Interferon alpha-inducible protein 6 (IFI6), Homo sapiens [P09912]

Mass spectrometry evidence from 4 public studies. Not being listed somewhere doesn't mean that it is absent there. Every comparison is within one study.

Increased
human HMC3 microglial cells | Torin2 (24 h) vs DMSO | quantified only in Torin2 (n=3)
human JMSU1 bladder cancer cells | erdafitinib-resistant vs parental | 4.3× (n=3)
in vitro differentiated human SGBS adipocytes | rosiglitazone vs DMSO (4 days) | 19× (n=4)

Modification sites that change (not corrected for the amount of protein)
S125 phosphorylation (P09912): human RPE-1 retinal pigment epithelial cells | DYRK1A(WT)-SFB overexpression vs parental | 2.8× higher (n=4)
S125 phosphorylation (P09912): human RPE-1 retinal pigment epithelial cells | kinase-dead DYRK1A(K188R)-SFB vs wild-type DYRK1A-SFB overexpression | 2.2× lower (n=4)